== Lebercilin (LCA5) interactome in control human HEK293T cells, compared with a RAF1 control bait ==

Lebercilin (LCA5) is a ciliary protein, mutated in Leber congenital amaurosis, that associates with both IFT-A and IFT-B complexes without being a core subunit. Strep/FLAG-tagged LCA5 was expressed in HEK293T control cells that had received an empty Cas9 vector, and was purified on Strep-Tactin. The same procedure with tagged RAF1, an unrelated kinase, defined nonspecific binders.

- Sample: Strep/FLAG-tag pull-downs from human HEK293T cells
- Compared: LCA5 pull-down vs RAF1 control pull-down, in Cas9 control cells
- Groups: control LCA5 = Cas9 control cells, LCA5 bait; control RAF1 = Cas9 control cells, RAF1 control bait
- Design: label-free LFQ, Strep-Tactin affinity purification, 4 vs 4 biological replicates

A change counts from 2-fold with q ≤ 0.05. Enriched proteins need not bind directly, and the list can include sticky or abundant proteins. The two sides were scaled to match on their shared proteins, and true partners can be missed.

Of 2059 proteins tested, 66 were enriched.

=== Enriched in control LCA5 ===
LCA5: 6700x; CLUAP1: 3600x; IFT57: 2100x; IFT172: 800x; IFT81: 750x; IFT52: 540x; IFT70A: 360x; TRAF3IP1: 310x; IFT74: 250x; IFT88: 220x; IFT46: 180x; IFT22: 160x; IFT56: 110x; GID8: 110x; MKLN1: 95x; VWA8: 75x; RMND5A: 55x; ARMC8: 52x; IFT27: 42x; DYNLL2: 38x; RANBP9: 34x; DYNLL1: 31x; IFT25: 28x; ELOA: 27x; RANBP10: 16x; WDR26: 7x; CEP170: 6.3x; PGAM5: 6x.
YPEL5: 5.9x; IFT140: 4.3x; CSNK2A1/CSNK2A3: 3.9x; HTRA2: 3.9x; KEAP1: 3.4x; CSNK2B: 3.4x; PLOD3: 3.4x; CSNK2A2: 3.2x; ACACA: 2.9x; COLGALT1: 2.8x; ACAD11: 2.7x; MRPS28: 2.4x; MRPS10: 2.4x; RPL34: 2.4x; RPL10A: 2.2x; RPL36: 2.2x; MRPS17: 2.2x; MRPS21: 2.2x; MID1IP1: 2.2x; RPL8: 2.1x; MRPS9: 2.1x; RPL32: 2.1x; USP9X: 2.1x; DAP3: 2.1x; RPL21: 2x; MRPS35: 2x; MRPS34: 2x; SRSF5: 2x.

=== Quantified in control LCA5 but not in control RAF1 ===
IFT20: 4/4 replicates; IFT70B: 4/4 replicates; TRIM27: 4/4 replicates; SSNA1: 4/4 replicates; WDR35: 4/4 replicates; GID4: 4/4 replicates; TRAF7: 4/4 replicates; TTC21B: 4/4 replicates; EPB41L5: 4/4 replicates; PIP4K2B: 4/4 replicates.

Alongside the overexpressed bait, LCA5 captures most of the IFT-B complex, including both TTC30 paralogues (IFT70A and IFT70B), and the IFT-A subunits WDR35 and TTC21B. A second large group is the CTLH E3 ubiquitin ligase complex: GID8, MKLN1, RMND5A, ARMC8, RANBP9, RANBP10, WDR26, YPEL5 and GID4. The dynein light chains DYNLL1 and DYNLL2 are also strongly enriched.